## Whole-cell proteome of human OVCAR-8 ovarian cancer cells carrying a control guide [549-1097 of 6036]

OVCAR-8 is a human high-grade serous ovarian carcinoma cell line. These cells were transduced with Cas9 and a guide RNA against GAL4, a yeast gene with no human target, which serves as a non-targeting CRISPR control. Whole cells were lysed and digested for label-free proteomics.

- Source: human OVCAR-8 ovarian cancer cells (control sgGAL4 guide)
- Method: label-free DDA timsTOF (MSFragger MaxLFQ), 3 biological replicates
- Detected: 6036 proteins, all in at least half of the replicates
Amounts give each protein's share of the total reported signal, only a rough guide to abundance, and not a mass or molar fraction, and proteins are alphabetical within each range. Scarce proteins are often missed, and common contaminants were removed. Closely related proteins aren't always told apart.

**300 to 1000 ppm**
- ABCF1
- ACAT1
- ACOT9
- ADK
- AIMP2
- APP
- ARID4A
- ATP5PD
- ATXN2L
- CAND1
- CDC73
- CEP250
- CMTR1
- CTNNA1
- CTPS1
- DBN1
- DCTN1
- DCTN2
- DDX17
- DDX5
- DEK
- DLST
- DNAJA2
- DSTN
- ECH1
- EIF3C
- EIF3F
- EIF3L
- EIF3M
- EIF5
- EWSR1
- F3
- FKBP2
- GART
- GOLGA3
- GOT1
- GTF2I
- HDGFL2
- HDLBP
- HNRNPA0
- HSD17B10
- INPPL1
- IPO7
- JPT1
- KIF5B
- KPNA3
- LAMP1
- LAMP2
- LARP1
- LARP4B
- MAP1B
- MARCKS
- MARS1
- MCM5
- MT2A
- MTIF3
- MYDGF
- NAGA
- NME3
- NMT1
- NNMT
- NUP58
- OSTC
- P4HTM
- PCMT1
- PDAP1
- PDLIM1
- PGD
- PLCG1
- PLS3
- PLXNA1
- PMPCA
- PRDX4
- PRMT5
- PSMA4
- PSMB1
- PSMB3
- PSMB6
- PSMC1
- PSMC6
- PSMD3
- PSMD7
- PSMD8
- RALB
- RBMX
- RCC1
- RCN1
- RPL10
- RPL13A
- RPL30
- RPS26
- SARNP
- SEC23A
- SEC24C
- SF3B3
- SLC25A24
- SNAP29
- SNRPE
- SNX3
- SPTBN1
- SSRP1
- STOML2
- STRAP
- TGM2
- TMX1
- TPM1
- TPM2
- TPM3
- TRAP1
- TSNAX
- TWF2
- UBE2D2
- UBE2V1
- UQCRC2
- USP14
- VARS1
- VDAC3
- VPS41

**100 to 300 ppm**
- AARS1
- ABCB8
- ABCE1
- ACACA
- ACIN1
- ACO2
- ACSL3
- ACTR1A
- ADH5
- ADNP
- AFDN
- AFG3L2
- AGK
- AHSA1
- AIFM1
- AKAP12
- AKR1A1
- ALDH7A1
- ANP32E
- ANXA11
- ANXA3
- AP2A2
- AP2B1
- APEH
- API5
- ARCN1
- ARL8B
- ARPC1A
- ARPC3
- ARPC4
- ASPH
- ATAD3A
- ATG3
- ATIC
- ATP2A2
- ATP5F1D
- ATP5MF
- ATP5PO
- BAG6
- BCAP31
- BCCIP
- BSG
- BUB3
- BZW1
- C8orf33
- CAD
- CAPN2
- CAPNS1
- CAPRIN1
- CAPZB
- CAV1
- CBR1
- CBX1
- CCAR1
- CCAR2
- CCDC124
- CCDC9
- CCDC90B
- CD59
- CDA
- CDC42BPA
- CDK5
- CDKN2A
- CDV3
- CHD4
- CHORDC1
- CLNS1A
- CLPP
- CLTA
- CLTB
- CNOT3
- CNPY2
- COPA
- COPB1
- COPB2
- COPE
- COPG1
- COPS8
- COTL1
- COX5A
- COX5B
- CRIP2
- CRKL
- CRYZ
- CSNK2B
- CTNNB1
- CTSC
- CTSD
- CTSZ
- CUL3
- CYB5R3
- CYC1
- CYRIB
- DDAH2
- DDOST
- DDX18
- DDX39A
- DDX3X
- DDX6
- DFFA
- DHX15
- DHX37
- DIAPH1
- DIP2C
- DKC1
- DLAT
- DLD
- DNAJC10
- DNAJC8
- DNMT1
- DPH6
- DR1
- DRG1
- DSP
- DUT
- DYNC1I2
- DYNC1LI1
- DYNLRB1
- DYNLT1
- ECHDC1
- ECHS1
- ECI1
- ECI2
- EDF1
- EEF1E1
- EHD1
- EHD4
- EIF1AX
- EIF2AK2
- EIF2S2
- EIF3B
- EIF3D
- EIF3H
- EIF3J
- EIF4B
- EIF4E
- EIF4G1
- EIF5B
- ELAVL1
- EPRS1
- ERBIN
- ERP44
- ESYT1
- ETF1
- ETFA
- FAF2
- FAM50A
- FARSB
- FBXL15
- FDPS
- FEN1
- FH
- FHL2
- FIP1L1
- FKBP10
- FLOT2
- FUBP1
- FXR2
- G3BP2
- G6PD
- GBE1
- GBF1
- GET3
- GGH
- GLOD4
- GLS
- GMFB
- GMPS
- GNAI2
- GNG12
- GNL2
- GRIPAP1
- GRPEL1
- GSN
- GSS
- H1-10
- H2AC21
- H3-3A
- HADH
- HERC2
- HIP1
- HK1
- HM13
- HMGN1
- HNRNPH3
- HNRNPR
- HNRNPUL1
- HNRNPUL2
- HP1BP3
- HYOU1
- ICAM1
- IDI1
- IFITM3
- IFT140
- IGF2BP2
- IGSF3
- IMMT
- INPP4B
- IPO4
- IQGAP1
- ISYNA1
- ITGB1
- JPT2
- KPNA1
- KRT7
- KTN1
- KYAT1
- LACTB2
- LAMB2
- LAP3
- LARS1
- LASP1
- LEMD2
- LENG8
- LGALS3
- LMNB2
- LONP1
- LSM1
- LSM12
- LSS
- LTA4H
- LUC7L2
- LYPLA1
- MACF1
- MANF
- MAP2K1
- MAT2A
- MCM2
- MCM3
- MCM4
- MCM6
- MCM7
- MMS19
- MPDU1
- MPRIP
- MRPS2
- MRPS9
- MSH6
- MTA2
- MTCH1
- MTCL1
- MTX2
- MVP
- MYBBP1A
- MYG1
- MYOF
- NARS1
- NDUFA9
- NDUFAF2
- NDUFB10
- NDUFB9
- NEDD8
- NOLC1
- NOP58
- NOSIP
- NQO1
- NRDC
- NSFL1C
- NSUN2
- NUDCD1
- NUMA1
- NUP155
- NUP93
- OAT
- OGA
- OSTF1
- OXSR1
- PACSIN2
- PAFAH1B1
- PAFAH1B2
- PAFAH1B3
- PARP10
- PAWR
- PCK2
- PCNX4
- PDCD6IP
- PDGFRB
- PDHB
- PDXK
- PEA15
- PEPD
- PFAS
- PFDN2
- PFDN5
- PFDN6
- PFN2
- PGM3
- PGRMC2
- PHPT1
- PIN1
- PLP2
- POLR2A
- POLRMT
- POTEJ
- PPIE
- PPME1
- PPP1R14B
- PPP3CC
- PRDX2
- PREP
- PRMT1
- PRPF19
- PRPF4
- PSMB2
- PSMB7
- PSMD11
- PSMD12
- PSMD2
- PSMD4
- PSMD6
- PSME3
- PTPA
- RAB11FIP1
- RAB14
- RAB5C
- RAD23A
- RAP1GDS1
- RBBP4
- RBM8A
- RCCD1
- RDX
- RHOC
- RNMT
- RPL32
- RPL35A
- RPL36
- RPL36A
- RPL38
- RSL1D1
- RTCB
- RTN3
- RTRAF
- RUVBL2
- S100A16
- SAFB
- SAMM50
- SARS1
- SCARB2
- SCRIB
- SCRN1
- SDHB
- SEC13
- SEC22B
- SEC61A1
- SERPINB1
- SF3A1
- SF3B1
- SF3B2
- SF3B4
- SGPL1
- SGTA
- SH3GLB1
- SKP1
- SLC1A5
- SLC25A6
- SLC3A2
- SLIRP
- SLK
- SMC3
- SMS
- SNRNP200
- SNRPA1
- SNRPB2
- SNRPF
- SRP14
- SRP68
- SRP9
- SRRM2
- SRSF10
- SRSF4
- SSR1
- SSR4
- STOM
- STX12
- SUGT1
- SUMO1
- SUPT16H
- SYNE2
- TAGLN
- TARS1
- TAX1BP3
- TBC1D2B
- TBCB
- TCF12
- TENT2
- TGFB1I1
- THRAP3
- TIMM10
- TIMM50
- TMA7B
- TMED10
- TMEM43
- TMEM63B
- TMOD3
- TNKS1BP1
- TNPO1
- TOMM22
- TOP1
- TP53I3
- TPD52
- TPR
- TRA2B
- TSR1
- TUBB2A
- TXNDC12
- TXNDC17
- UBA6
- UBAP2L
- UBQLN1
- UBR4
- UBXN1
- UCHL3
- UFM1
- UGP2
- UQCRC1
- UQCRQ
- USO1
- USP7
- VAC14
- VBP1
- VPS25
- VPS26A
- VPS35
- WDR70
- WDR82
- XPOT
- YARS1
- ZC3H11A
- ZC3H15
- ZNF749
- ZYX